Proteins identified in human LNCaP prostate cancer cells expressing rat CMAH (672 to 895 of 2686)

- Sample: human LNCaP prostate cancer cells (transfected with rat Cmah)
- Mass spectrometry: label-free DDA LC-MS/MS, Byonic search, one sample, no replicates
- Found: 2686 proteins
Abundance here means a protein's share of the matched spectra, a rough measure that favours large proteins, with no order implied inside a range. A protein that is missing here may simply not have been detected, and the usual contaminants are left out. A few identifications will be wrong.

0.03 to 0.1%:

| Gene | Protein |
| --- | --- |
| ABCB6 | ATP-binding cassette sub-family B member 6 |
| ABHD12 | Lysophosphatidylserine lipase ABHD12 |
| ACO1 | Cytoplasmic aconitate hydratase |
| ACP3 | Prostatic acid phosphatase |
| AGPS | Alkyldihydroxyacetonephosphate synthase, peroxisomal |
| ALCAM | CD166 antigen |
| ALYREF | THO complex subunit 4 |
| ANXA11 | Annexin A11 |
| ANXA4 | Annexin A4 |
| AP1M2 | AP-1 complex subunit mu-2 |
| AP2M1 | AP-2 complex subunit mu |
| APOOL | MICOS complex subunit MIC27 |
| ARL6IP5 | PRA1 family protein 3 |
| ARL8B | ADP-ribosylation factor-like protein 8B |
| ARVCF | Splicing regulator ARVCF |
| ATP5MC3 | ATP synthase F(0) complex subunit C3, mitochondrial |
| ATP5MG | ATP synthase F(0) complex subunit g, mitochondrial |
| ATP6V0A1 | V-type proton ATPase 116 kDa subunit a 1 |
| BAG6 | Large proline-rich protein BAG6 |
| BCAP31 | B-cell receptor-associated protein 31 |
| BCKDHA | 2-oxoisovalerate dehydrogenase subunit alpha, mitochondrial |
| BDH1 | D-beta-hydroxybutyrate dehydrogenase, mitochondrial |
| BOP1 | Ribosome biogenesis protein BOP1 |
| BPHL | Serine hydrolase BPHL |
| BRIX1 | Ribosome biogenesis protein BRX1 homolog |
| BSG | Basigin |
| C8orf82 | UPF0598 protein C8orf82 |
| CACYBP | Calcyclin-binding protein |
| CAPZA1 | F-actin-capping protein subunit alpha-1 |
| CARS2 | Probable cysteine--tRNA ligase, mitochondrial |
| CDK5RAP3 | CDK5 regulatory subunit-associated protein 3 |
| CHERP | Calcium homeostasis endoplasmic reticulum protein |
| CKAP5 | Cytoskeleton-associated protein 5 |
| CLGN | Calmegin |
| CNP | 2',3'-cyclic-nucleotide 3'-phosphodiesterase |
| CNPY2 | Protein canopy homolog 2 |
| COASY | Bifunctional coenzyme A synthase |
| COPS4 | COP9 signalosome complex subunit 4 |
| COQ8A | Atypical kinase COQ8A, mitochondrial |
| CPSF1 | Cleavage and polyadenylation specificity factor subunit 1 |
| CRYZ | Quinone oxidoreductase |
| CSTF3 | Cleavage stimulation factor subunit 3 |
| CYB5R1 | NADH-cytochrome b5 reductase 1 |
| CYCS | Cytochrome c |
| DDX3X | ATP-dependent RNA helicase DDX3X |
| DDX54 | ATP-dependent RNA helicase DDX54 |
| DIAPH1 | Protein diaphanous homolog 1 |
| DNAJA2 | DnaJ homolog subfamily A member 2 |
| DNM1L | Dynamin-1-like protein |
| EIF3E | Eukaryotic translation initiation factor 3 subunit E |
| EIF3I | Eukaryotic translation initiation factor 3 subunit I |
| EIF5A | Eukaryotic translation initiation factor 5A-1 |
| ELAVL1 | ELAV-like protein 1 |
| EMD | Emerin |
| ERP29 | Endoplasmic reticulum resident protein 29 |
| ESYT2 | Extended synaptotagmin-2 |
| ETFDH | Electron transfer flavoprotein-ubiquinone oxidoreductase, mitochondrial |
| FN1 | Fibronectin |
| FUBP3 | Far upstream element-binding protein 3 |
| GALNT2 | Polypeptide N-acetylgalactosaminyltransferase 2 |
| GALNT7 | N-acetylgalactosaminyltransferase 7 |
| GART | Trifunctional purine biosynthetic protein adenosine-3 |
| GATD3 | Glutamine amidotransferase-like class 1 domain-containing protein 3, mitochondrial |
| GCDH | Glutaryl-CoA dehydrogenase, mitochondrial |
| GHITM | Growth hormone-inducible transmembrane protein |
| GLG1 | Golgi apparatus protein 1 |
| GLYR1 | Cytokine-like nuclear factor N-PAC |
| GPX1 | Glutathione peroxidase 1 |
| GTF2I | General transcription factor II-I |
| H2AZ2 | Histone H2A.V |
| HACD3 | Very-long-chain (3R)-3-hydroxyacyl-CoA dehydratase 3 |
| HAX1 | HCLS1-associated protein X-1 |
| HDGF | Hepatoma-derived growth factor |
| HDLBP | Vigilin |
| HM13 | Signal peptide peptidase |
| HNRNPH3 | Heterogeneous nuclear ribonucleoprotein H3 |
| HNRNPUL1 | Heterogeneous nuclear ribonucleoprotein U-like protein 1 |
| HSD17B12 | Very-long-chain 3-oxoacyl-CoA reductase |
| HSPH1 | Heat shock protein 105 kDa |
| IDH3A | Isocitrate dehydrogenase [NAD] subunit alpha, mitochondrial |
| IDH3G | Isocitrate dehydrogenase [NAD] subunit gamma, mitochondrial |
| IPO7 | Importin-7 |
| LACTB | Serine beta-lactamase-like protein LACTB, mitochondrial |
| LACTB2 | Endoribonuclease LACTB2 |
| LMAN1 | Protein ERGIC-53 |
| LYPLAL1 | Lysophospholipase-like protein 1 |
| MACROH2A2 | Core histone macro-H2A.2 |
| MANBA | Beta-mannosidase |
| MANF | Mesencephalic astrocyte-derived neurotrophic factor |
| MARCKS | Myristoylated alanine-rich C-kinase substrate |
| MCAT | Malonyl-CoA-acyl carrier protein transacylase, mitochondrial |
| MLEC | Malectin |
| MRPL11 | Large ribosomal subunit protein uL11m |
| MRPL44 | Large ribosomal subunit protein mL44 |
| MRPL45 | Large ribosomal subunit protein mL45 |
| MRPS18B | Small ribosomal subunit protein mS40 |
| MRPS22 | Small ribosomal subunit protein mS22 |
| MRPS23 | Small ribosomal subunit protein mS23 |
| MRPS30 | Large ribosomal subunit protein mL65 |
| MRPS35 | Small ribosomal subunit protein mS35 |
| MRPS9 | Small ribosomal subunit protein uS9m |
| MYEF2 | Myelin expression factor 2 |
| MYL12A | Myosin regulatory light chain 12A |
| MYO1D | Unconventional myosin-Id |
| NANS | N-acetylneuraminate-9-phosphate synthase |
| NAXE | NAD(P)H-hydrate epimerase |
| NCOA5 | Nuclear receptor coactivator 5 |
| NDUFA13 | NADH dehydrogenase [ubiquinone] 1 alpha subcomplex subunit 13 |
| NDUFAF2 | NADH dehydrogenase [ubiquinone] 1 alpha subcomplex assembly factor 2 |
| NDUFB10 | NADH dehydrogenase [ubiquinone] 1 beta subcomplex subunit 10 |
| NDUFV2 | NADH dehydrogenase [ubiquinone] flavoprotein 2, mitochondrial |
| NFS1 | Cysteine desulfurase |
| NIPSNAP2 | Protein NipSnap homolog 2 |
| NIT2 | Omega-amidase NIT2 |
| NLN | Neurolysin, mitochondrial |
| NME3 | Nucleoside diphosphate kinase 3 |
| NOL6 | Nucleolar protein 6 |
| NSUN2 | RNA cytosine C(5)-methyltransferase NSUN2 |
| NTPCR | Cancer-related nucleoside-triphosphatase |
| NUCB2 | Nucleobindin-2 |
| NUDT21 | Cleavage and polyadenylation specificity factor subunit 5 |
| NUP107 | Nuclear pore complex protein Nup107 |
| NUP153 | Nuclear pore complex protein Nup153 |
| NUP54 | Nucleoporin p54 |
| NUP85 | Nuclear pore complex protein Nup85 |
| OCIAD1 | OCIA domain-containing protein 1 |
| OSBP | Oxysterol-binding protein 1 |
| PCNA | Proliferating cell nuclear antigen |
| PDCD6 | Programmed cell death protein 6 |
| PDXDC1 | Pyridoxal-dependent decarboxylase domain-containing protein 1 |
| PGRMC1 | Membrane-associated progesterone receptor component 1 |
| PLGRKT | Plasminogen receptor (KT) |
| PLIN3 | Perilipin-3 |
| POLDIP2 | Polymerase delta-interacting protein 2 |
| POLR1A | DNA-directed RNA polymerase I subunit RPA1 |
| PON2 | Serum paraoxonase/arylesterase 2 |
| PPP1CB | Serine/threonine-protein phosphatase PP1-beta catalytic subunit |
| PPP2CA | Serine/threonine-protein phosphatase 2A catalytic subunit alpha isoform |
| PPP2R2A | Serine/threonine-protein phosphatase 2A 55 kDa regulatory subunit B alpha isoform |
| PPT1 | Palmitoyl-protein thioesterase 1 |
| PRDX4 | Peroxiredoxin-4 |
| PRKD1 | Serine/threonine-protein kinase D1 |
| PRMT1 | Protein arginine N-methyltransferase 1 |
| PRP4K | Serine/threonine-protein kinase PRP4 homolog |
| PSMA1 | Proteasome subunit alpha type-1 |
| PSMB6 | Proteasome subunit beta type-6 |
| PSMC1 | 26S proteasome regulatory subunit 4 |
| PSMC3 | 26S proteasome regulatory subunit 6A |
| PSME1 | Proteasome activator complex subunit 1 |
| PSME3 | Proteasome activator complex subunit 3 |
| PTCD3 | Small ribosomal subunit protein mS39 |
| PUF60 | Poly(U)-binding-splicing factor PUF60 |
| RAB14 | Ras-related protein Rab-14 |
| RAB6A | Ras-related protein Rab-6A |
| RAB7A | Ras-related protein Rab-7a |
| RBM15 | RNA-binding protein 15 |
| RBM25 | RNA-binding protein 25 |
| RBM47 | RNA-binding protein 47 |
| RCN1 | Reticulocalbin-1 |
| RHOT2 | Mitochondrial Rho GTPase 2 |
| RMDN1 | Regulator of microtubule dynamics protein 1 |
| RMDN3 | Regulator of microtubule dynamics protein 3 |
| RNPEP | Aminopeptidase B |
| RPL12 | Large ribosomal subunit protein uL11 |
| RPL13 | Large ribosomal subunit protein eL13 |
| RPL15 | Large ribosomal subunit protein eL15 |
| RPL9 | Large ribosomal subunit protein uL6 |
| RPS13 | Small ribosomal subunit protein uS15 |
| RPS17 | Small ribosomal subunit protein eS17 |
| RPS18 | Small ribosomal subunit protein uS13 |
| RRP1B | Ribosomal RNA processing protein 1 homolog B |
| RTCB | RNA-splicing ligase RtcB homolog |
| SAMM50 | Sorting and assembly machinery component 50 homolog |
| SAP18 | Histone deacetylase complex subunit SAP18 |
| SARS1 | Serine--tRNA ligase, cytoplasmic |
| SARS2 | Serine--tRNA ligase, mitochondrial |
| SDF4 | 45 kDa calcium-binding protein |
| SEC23A | Protein transport protein Sec23A |
| SEC24C | Protein transport protein Sec24C |
| SET | Protein SET |
| SF1 | Splicing factor 1 |
| SFXN3 | Sideroflexin-3 |
| SGPL1 | Sphingosine-1-phosphate lyase 1 |
| SIAE | Sialate O-acetylesterase |
| SLC25A16 | Solute carrier family 25 member 16 |
| SLC25A4 | ADP/ATP translocase 1 |
| SMARCA4 | SWI/SNF-related matrix-associated actin-dependent regulator of chromatin subfamily A member 4 |
| SNRPA1 | U2 small nuclear ribonucleoprotein A' |
| SOD1 | Superoxide dismutase [Cu-Zn] |
| SRPRB | Signal recognition particle receptor subunit beta |
| SRSF9 | Serine/arginine-rich splicing factor 9 |
| SSR1 | Translocon-associated protein subunit alpha |
| SSRP1 | FACT complex subunit SSRP1 |
| ST13 | Hsc70-interacting protein |
| SUB1 | Activated RNA polymerase II transcriptional coactivator p15 |
| SUN2 | SUN domain-containing protein 2 |
| SUPT16H | FACT complex subunit SPT16 |
| TAF15 | TATA-binding protein-associated factor 2N |
| TAGLN2 | Transgelin-2 |
| TARDBP | TAR DNA-binding protein 43 |
| TARS2 | Threonine--tRNA ligase, mitochondrial |
| TBL3 | Transducin beta-like protein 3 |
| TCOF1 | Treacle protein |
| TFB2M | Dimethyladenosine transferase 2, mitochondrial |
| THEM6 | Protein THEM6 |
| THNSL1 | Threonine synthase-like 1 |
| THOC2 | THO complex subunit 2 |
| TIMMDC1 | Complex I assembly factor TIMMDC1, mitochondrial |
| TM9SF3 | Transmembrane 9 superfamily member 3 |
| TMED7 | Transmembrane emp24 domain-containing protein 7 |
| TMEM165 | Putative divalent cation/proton antiporter TMEM165 |
| TRMT10C | tRNA methyltransferase 10 homolog C |
| TSFM | Elongation factor Ts, mitochondrial |
| TST | Thiosulfate sulfurtransferase |
| TTC19 | Tetratricopeptide repeat protein 19, mitochondrial |
| UPF1 | Regulator of nonsense transcripts 1 |
| USP54 | Ubiquitin carboxyl-terminal hydrolase 54 |
| VAPB | Vesicle-associated membrane protein-associated protein B/C |
| VPS35 | Vacuolar protein sorting-associated protein 35 |
| WDR43 | WD repeat-containing protein 43 |
| YME1L1 | ATP-dependent zinc metalloprotease YME1L1 |
| YWHAQ | 14-3-3 protein theta |
| ZC3HAV1 | Zinc finger CCCH-type antiviral protein 1 |
| ZFR | Zinc finger RNA-binding protein |